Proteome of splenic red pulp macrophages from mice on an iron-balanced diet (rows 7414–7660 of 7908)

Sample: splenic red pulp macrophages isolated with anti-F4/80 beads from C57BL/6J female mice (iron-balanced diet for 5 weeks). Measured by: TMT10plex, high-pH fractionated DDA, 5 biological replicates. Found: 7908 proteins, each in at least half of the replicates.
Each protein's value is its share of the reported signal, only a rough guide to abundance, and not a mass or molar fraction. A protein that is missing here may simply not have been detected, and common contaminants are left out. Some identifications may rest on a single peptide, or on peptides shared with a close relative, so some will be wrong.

| gene | description | share (ppm) |
| --- | --- | --- |
| Cystm1 | Cysteine-rich and transmembrane domain-containing protein 1 | 3.3 |
| Odf2 | Outer dense fiber protein 2 | 3.3 |
| Ptar1 | Protein Ptar1 | 3.3 |
| Tsc22d1 | TSC22 domain family protein 1 | 3.3 |
| Rbms3 | RNA-binding motif, single-stranded-interacting protein 3 | 3.3 |
| Gpsm3 | G-protein-signaling modulator 3 | 3.3 |
| Fam160a2 | FTS and Hook-interacting protein | 3.3 |
| Polr1h | DNA-directed RNA polymerase I subunit RPA12 | 3.3 |
| Tmem184b | Transmembrane protein 184B | 3.3 |
| Txndc15 | Thioredoxin domain-containing protein 15 | 3.3 |
| Otud5 | OTU domain-containing protein 5 | 3.3 |
| Gp9 | Platelet glycoprotein IX | 3.3 |
| Fbxo21 | F-box only protein 21 | 3.2 |
| Fcrl5 | Fc receptor-like protein 5 | 3.2 |
| Mbtps2 | Membrane-bound transcription factor site-2 protease | 3.2 |
| Snx22 | Protein Snx22 | 3.2 |
| Cox7a2l | Cytochrome c oxidase subunit 7A-related protein, mitochondrial | 3.2 |
| Zc3h12a | Endoribonuclease ZC3H12A | 3.2 |
| Acot4 | Acyl-CoA thioesterase 4 | 3.2 |
| D330038O06Rik | Protein Zfp866 | 3.2 |
| A0A140T8N2 | Protein Igkv5-48 | 3.2 |
| Ccr1 | C-C chemokine receptor type 1 | 3.2 |
| Dnajb9 | DnaJ homolog subfamily B member 9 | 3.2 |
| Bicra | BRD4-interacting chromatin-remodeling complex-associated protein | 3.2 |
| Hs2st1 | Heparan sulfate 2-O-sulfotransferase 1 | 3.2 |
| Nsd1 | Histone-lysine N-methyltransferase, H3 lysine-36 and H4 lysine-20-specific | 3.2 |
| Ifitm2 | Interferon-induced transmembrane protein 2 | 3.2 |
| Xylt1 | Xylosyltransferase 1 | 3.2 |
| Erich1 | Protein Erich1 | 3.2 |
| Rpusd3 | Mitochondrial mRNA pseudouridine synthase Rpusd3 | 3.1 |
| Tinagl1 | Tubulointerstitial nephritis antigen-like | 3.1 |
| Cnih4 | Cornichon homolog 4 (Drosophila), isoform CRA_a | 3.1 |
| Gtpbp10 | GTP-binding protein 10 | 3.1 |
| Zcchc9 | Zinc finger CCHC domain-containing protein 9 | 3.1 |
| Eif4ebp2 | Eukaryotic translation initiation factor 4E-binding protein 2 | 3.1 |
| Klre1 | Protein Klre1 | 3.1 |
| Fam136a | Protein FAM136A | 3.1 |
| Ggcx | Gamma-glutamyl carboxylase | 3.1 |
| Rnpc3 | RNA-binding region-containing protein 3 | 3.1 |
| Ift27 | Intraflagellar transport protein 27 homolog | 3.1 |
| Pex12 | Peroxisome assembly protein 12 | 3.1 |
| Oxct2b | Succinyl-CoA:3-ketoacid-coenzyme A transferase | 3.1 |
| Sparc | SPARC | 3.1 |
| Tubb2b | Tubulin beta chain | 3.1 |
| Wrn | Bifunctional 3'-5' exonuclease/ATP-dependent helicase WRN | 3.1 |
| Ube2v1 | Ubiquitin-conjugating enzyme E2 variant 1 | 3.1 |
| Rad51 | DNA repair protein RAD51 homolog 1 | 3.1 |
| A0A0A6YXJ7 | Protein Larp1b | 3.1 |
| Gm12185 | Protein Gm12185 | 3.1 |
| Kdm6b | Lysine-specific demethylase 6B | 3.1 |
| Nfu1 | NFU1 iron-sulfur cluster scaffold homolog, mitochondrial | 3 |
| Q8C708 | Transmembrane protein C16orf54 homolog | 3 |
| Ccdc97 | Coiled-coil domain-containing protein 97 | 3 |
| Cbfa2t3 | Core-binding factor, runt domain, alpha subunit 2, translocated to, 3 (Human) | 3 |
| Cib1 | Calcium and integrin binding 1 (Calmyrin), isoform CRA_a | 3 |
| Zcrb1 | Zinc finger CCHC-type and RNA-binding motif-containing protein 1 | 3 |
| Ppp2r3c | Serine/threonine-protein phosphatase 2A regulatory subunit B'' subunit gamma | 3 |
| Slc30a6 | Zinc transporter 6 | 3 |
| Zbed6 | Zinc finger BED domain-containing protein 6 | 3 |
| Aqp9 | Aquaporin-9 | 3 |
| Tstd3 | Thiosulfate sulfurtransferase/rhodanese-like domain-containing protein 3 | 3 |
| Edem2 | ER degradation-enhancing alpha-mannosidase-like protein 2 | 3 |
| 9530068E07Rik | Protein 9530068E07Rik | 3 |
| Fdxacb1 | Ferredoxin-fold anticodon-binding domain-containing protein 1 homolog | 3 |
| B3galnt1 | UDP-GalNAc:beta-1,3-N-acetylgalactosaminyltransferase 1 | 3 |
| Ank | Progressive ankylosis | 3 |
| Snx33 | Sorting nexin-33 | 3 |
| Pdk2 | [Pyruvate dehydrogenase (acetyl-transferring)] kinase isozyme 2, mitochondrial | 3 |
| Lmo7 | Protein Lmo7 | 3 |
| Micall1 | MICAL-like protein 1 | 3 |
| Serinc5 | Serine incorporator 5 | 3 |
| Zc3hav1l | Zinc finger CCCH-type antiviral protein 1-like | 3 |
| Hykk | Hydroxylysine kinase | 3 |
| Tmub1 | Transmembrane and ubiquitin-like domain-containing protein 1 | 3 |
| Raver2 | Ribonucleoprotein PTB-binding 2 | 3 |
| Pptc7 | Protein phosphatase PTC7 homolog | 3 |
| Arl6ip1 | ADP-ribosylation factor-like protein 6-interacting protein 1 | 3 |
| Casc1 | Protein CASC1 | 3 |
| Col4a2 | Collagen alpha-2(IV) chain | 3 |
| Bri3 | Brain protein I3 | 3 |
| Krt8 | Keratin, type II cytoskeletal 8 | 2.9 |
| Gfer | FAD-linked sulfhydryl oxidase ALR | 2.9 |
| P01644 | Ig kappa chain V-V region HP R16.7 | 2.9 |
| Zkscan3 | Zinc finger protein with KRAB and SCAN domains 3 | 2.9 |
| Fbxo46 | F-box only protein 46 | 2.9 |
| Slc22a23 | Solute carrier family 22 member 23 | 2.9 |
| Adgrg1 | Adhesion G-protein coupled receptor G1 | 2.9 |
| Bach2 | Transcription regulator protein BACH2 | 2.9 |
| Kifc1 | Kinesin-like protein KIFC1 | 2.9 |
| Lsm14b | Protein LSM14 homolog B | 2.9 |
| Blk | Tyrosine-protein kinase Blk | 2.9 |
| Arhgap35 | Glucocorticoid receptor DNA binding factor 1 | 2.9 |
| Rnd3 | Rho-related GTP-binding protein RhoE | 2.9 |
| Ube2c | Ubiquitin-conjugating enzyme E2 C | 2.9 |
| Rad54l | DNA repair and recombination protein RAD54-like | 2.9 |
| Actmap | Actin maturation protease | 2.9 |
| Ercc5 | DNA repair protein-complementing XP-G cells homolog | 2.9 |
| Tmem161b | Transmembrane protein 161B | 2.9 |
| Mtif3 | Mitochondrial translational initiation factor 3 | 2.9 |
| Mrps24 | Small ribosomal subunit protein uS3m | 2.9 |
| Tmbim6 | Bax inhibitor 1 | 2.9 |
| Cfb | Complement factor B | 2.9 |
| Tfcp2 | Alpha-globin transcription factor CP2 | 2.9 |
| Nsmce2 | E3 SUMO-protein ligase NSE2 | 2.9 |
| Dlg3 | Disks large homolog 3 | 2.9 |
| Tktl2 | Transketolase-like protein 2 | 2.9 |
| Tfb2m | rRNA adenine N(6)-methyltransferase | 2.9 |
| Arhgap21 | Rho GTPase-activating protein 21 | 2.8 |
| Rnf216 | E3 ubiquitin-protein ligase RNF216 | 2.8 |
| Smim4 | Small integral membrane protein 4 | 2.8 |
| Ddx4 | DEAD box polypeptide 4 | 2.8 |
| Eef2kmt | Protein-lysine N-methyltransferase EEF2KMT | 2.8 |
| Pygm | Glycogen phosphorylase, muscle form | 2.8 |
| R3hdm4 | C030046I01Rik protein | 2.8 |
| Cdc42ep3 | Cdc42 effector protein 3 | 2.8 |
| Golim4 | Golgi integral membrane protein 4 | 2.8 |
| Sh2b1 | SH2B adapter protein 1 | 2.8 |
| Fem1c | Fem-1 homolog c (C.elegans) | 2.8 |
| Mtres1 | Mitochondrial transcription rescue factor 1 | 2.8 |
| Sdccag8 | Serologically defined colon cancer antigen 8 homolog | 2.8 |
| Mterf4 | Transcription termination factor 4, mitochondrial | 2.8 |
| Mad2l1bp | MAD2L1-binding protein | 2.8 |
| Tmem141 | Transmembrane protein 141 | 2.8 |
| Rubcnl | Protein 5031414D18Rik | 2.8 |
| Hrh1 | Histamine H1 receptor | 2.8 |
| Tespa1 | Protein TESPA1 | 2.8 |
| Ak1 | Adenylate kinase isoenzyme 1 | 2.8 |
| Slain2 | SLAIN motif-containing protein 2 | 2.8 |
| 2210010C04Rik | Protein 2210010C04Rik | 2.8 |
| Sugp1 | SURP and G-patch domain-containing protein 1 | 2.8 |
| Sfmbt1 | Scm-like with four MBT domains protein 1 | 2.8 |
| Szrd1 | SUZ domain-containing protein 1 | 2.8 |
| Rab11fip4 | Rab11 family-interacting protein 4 | 2.8 |
| Atf7 | Activating transcription factor 7, isoform CRA_a | 2.7 |
| Cdpf1 | Cysteine-rich DPF motif domain-containing protein 1 | 2.7 |
| Clock | Circadian locomoter output cycles protein kaput | 2.7 |
| Map4k3 | Mitogen-activated protein kinase kinase kinase kinase | 2.7 |
| Cox6a1 | Cytochrome c oxidase subunit 6A1, mitochondrial | 2.7 |
| Clcn4 | H(+)/Cl(-) exchange transporter 4 | 2.7 |
| Zcchc2 | Zinc finger CCHC domain-containing protein 2 | 2.7 |
| Sult6b2 | Sulfotransferase | 2.7 |
| Trbv15 | Protein Trbv15 | 2.7 |
| Hook2 | Protein Hook homolog 2 | 2.7 |
| Cdc42se2 | CDC42 small effector protein 2 | 2.7 |
| Adcy9 | Adenylate cyclase type 9 | 2.7 |
| Ighv1-76 | Protein Ighv1-76 | 2.7 |
| Enah | Protein enabled homolog | 2.7 |
| Sap30bp | SAP30-binding protein | 2.7 |
| St3gal6 | Type 2 lactosamine alpha-2,3-sialyltransferase | 2.7 |
| Cmtm6 | CKLF-like MARVEL transmembrane domain-containing protein 6 | 2.7 |
| Cpb1 | Carboxypeptidase B1 (Tissue) | 2.7 |
| Setmar | Histone-lysine N-methyltransferase SETMAR | 2.7 |
| Hmbox1 | Homeobox-containing protein 1 | 2.7 |
| Mtrf1l | Peptide chain release factor 1-like, mitochondrial | 2.7 |
| Nlrp9c | NACHT, LRR and PYD domains-containing protein 9C | 2.7 |
| Lilrb4a | Leukocyte immunoglobulin-like receptor subfamily B member 4A | 2.7 |
| Igkv7-33 | Ig kappa chain V-I region S107A | 2.7 |
| Otud3 | OTU domain-containing protein 3 | 2.6 |
| Gas2l1 | GAS2-like protein 1 | 2.6 |
| Arln | Sarcoplasmic/endoplasmic reticulum calcium ATPase regulator ARLN | 2.6 |
| Pde4a | 3',5'-cyclic-AMP phosphodiesterase 4A | 2.6 |
| St3gal5 | Lactosylceramide alpha-2,3-sialyltransferase | 2.6 |
| Tspan6 | Tetraspanin-6 | 2.6 |
| Gm12117 | Protein Gm12117 | 2.6 |
| Pdha2 | Pyruvate dehydrogenase E1 component subunit alpha, testis-specific form, mitochondrial | 2.6 |
| Ldhd | Probable D-lactate dehydrogenase, mitochondrial | 2.6 |
| Terf1 | Telomeric repeat-binding factor 1 | 2.6 |
| Ttc4 | Tetratricopeptide repeat protein 4 | 2.6 |
| Airim | AFG2-interacting ribosome maturation factor | 2.6 |
| Tspyl1 | Testis-specific Y-encoded-like protein 1 | 2.6 |
| Kics2 | Protein BC048403 | 2.6 |
| Nsl1 | Kinetochore-associated protein NSL1 homolog | 2.6 |
| Med31 | Mediator of RNA polymerase II transcription subunit 31 | 2.6 |
| Fpgt | Fucose-1-phosphate guanylyltransferase | 2.6 |
| Cx3cr1 | C-X3-C chemokine receptor 1 | 2.6 |
| Fancd2 | Fanconi anemia group D2 protein homolog | 2.6 |
| F10 | Coagulation factor X | 2.6 |
| Stard3nl | STARD3 N-terminal-like protein | 2.6 |
| Septin4 | Septin-4 | 2.6 |
| Taf1b | TATA box-binding protein-associated factor RNA polymerase I subunit B | 2.6 |
| Tmem131l | Transmembrane protein 131-like | 2.6 |
| Cyp4f16 | Cytochrome P450 CYP4F16 | 2.6 |
| Hsd3b7 | 3 beta-hydroxysteroid dehydrogenase type 7 | 2.6 |
| Mif4gd | MIF4G domain-containing protein | 2.5 |
| Q3TTL0 | Uncharacterized protein C3orf38 homolog | 2.5 |
| Arhgef3 | Rho guanine nucleotide exchange factor 3 | 2.5 |
| Aurkaip1 | Small ribosomal subunit protein mS38 | 2.5 |
| Chd7 | Chromodomain-helicase-DNA-binding protein 7 | 2.5 |
| Zfp868 | Protein Zfp868 | 2.5 |
| Cdin1 | Protein BC052040 | 2.5 |
| Zc3h12d | Probable ribonuclease ZC3H12D | 2.5 |
| Mfsd5 | Molybdate-anion transporter | 2.5 |
| Ubn2 | Ubinuclein-2 | 2.5 |
| Q3U7U4 | Transmembrane protein C1orf162 homolog | 2.5 |
| Gfod2 | Glucose-fructose oxidoreductase domain-containing protein 2 | 2.5 |
| Q8C3W1 | Uncharacterized protein C1orf198 homolog | 2.5 |
| Hycc2 | Hyccin 2 | 2.5 |
| Slfn8 | Schlafen family member 8 | 2.5 |
| Poc5 | Centrosomal protein POC5 | 2.5 |
| Bud13 | BUD13 homolog | 2.5 |
| F6V0H0 | Protein Pagr1b | 2.5 |
| Miga2 | Mitoguardin 2 | 2.5 |
| P01660 | Ig kappa chain V-III region PC 3741/TEPC 111 | 2.5 |
| Tmem176a | Transmembrane protein 176A | 2.5 |
| Chic2 | Cysteine-rich hydrophobic domain-containing protein 2 | 2.5 |
| Slc39a3 | Zinc transporter ZIP3 | 2.5 |
| Sult1a1 | Sulfotransferase | 2.5 |
| Slc25a29 | Mitochondrial basic amino acids transporter | 2.4 |
| Chit1 | Chitotriosidase-1 | 2.4 |
| Ccdc61 | Centrosomal protein CCDC61 | 2.4 |
| Ighv1-42 | Protein Ighv1-42 | 2.4 |
| Cbx7 | Chromobox protein homolog 7 | 2.4 |
| J3QP80 |  | 2.4 |
| Smyd3 | Histone-lysine N-methyltransferase SMYD3 | 2.4 |
| Hmg20a | High mobility group protein 20A | 2.4 |
| Sppl3 | Signal peptide peptidase-like 3 | 2.4 |
| Iqcb1 | IQ calmodulin-binding motif-containing protein 1 | 2.4 |
| Ube2s | Ubiquitin-conjugating enzyme E2 S | 2.4 |
| Sestd1 | SEC14 domain and spectrin repeat-containing protein 1 | 2.4 |
| Aph1b | Gamma-secretase subunit APH-1B | 2.4 |
| Pygo2 | Protein Pygo2 | 2.4 |
| Ccr3 | Probable C-C chemokine receptor type 3 | 2.4 |
| Uba1y | Ubiquitin-like modifier-activating enzyme 1 Y | 2.4 |
| Tagln | Transgelin | 2.4 |
| Hoga1 | 4-hydroxy-2-oxoglutarate aldolase, mitochondrial | 2.4 |
| Wfs1 | Wolframin | 2.4 |
| Cd209a | CD209 antigen-like protein A | 2.4 |
| Rabac1 | Prenylated Rab acceptor protein 1 | 2.4 |
| Zc3h8 | Zinc finger CCCH domain-containing protein 8 | 2.4 |
| Plekhb2 | Pleckstrin homology domain-containing family B member 2 | 2.3 |
| Cnpy4 | Protein canopy homolog 4 | 2.3 |
| Pm20d1 | N-fatty-acyl-amino acid synthase/hydrolase PM20D1 | 2.3 |
| Dlg4 | Disks large homolog 4 | 2.3 |
| Usp22 | Ubiquitin carboxyl-terminal hydrolase 22 | 2.3 |
| Faap100 | Fanconi anemia core complex-associated protein 100 | 2.3 |
| Ccdc137 | Coiled-coil domain-containing protein 137 | 2.3 |
| Ighv11-1 | Protein Ighv11-1 | 2.3 |
| Ccnb1 | G2/mitotic-specific cyclin-B1 | 2.3 |
| Zfp36 | mRNA decay activator protein ZFP36 | 2.3 |
| Higd1a | HIG1 domain family member 1A, mitochondrial | 2.3 |
| Tmem143 | Transmembrane protein 143 | 2.3 |
| Abl2 | Tyrosine-protein kinase | 2.3 |
| Nr1h3 | Nr1h3 protein | 2.3 |
| Ormdl2 | ORM1-like protein 2 | 2.3 |
| Mtg1 | Mitochondrial ribosome-associated GTPase 1 | 2.3 |
| Oas2 | 2'-5'-oligoadenylate synthase 2 | 2.3 |
| Ighv1-53 | Protein Ighv1-53 | 2.3 |